## CHLRE_06g308250v5, 40S ribosomal protein S4, Chlamydomonas reinhardtii

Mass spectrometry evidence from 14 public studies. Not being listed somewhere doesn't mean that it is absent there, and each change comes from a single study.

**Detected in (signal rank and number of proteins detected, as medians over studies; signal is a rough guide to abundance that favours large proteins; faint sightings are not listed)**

* cultured cells: #91 of 2600 (11 studies, middle half 61 to 100)

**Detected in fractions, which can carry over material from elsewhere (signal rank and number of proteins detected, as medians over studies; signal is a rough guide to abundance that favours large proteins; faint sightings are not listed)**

* cultured cells, membranes: #88 of 1800 (1 study)
* cultured cells, thylakoids: #140 of 2200 (1 study)
* culture medium: #91 of 450 (1 study)

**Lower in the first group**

* Chlamydomonas reinhardtii CC-4349 cells grown photoautotrophically | very low CO2 (24 h) vs high CO2, in wild type | 1.7x (n=6)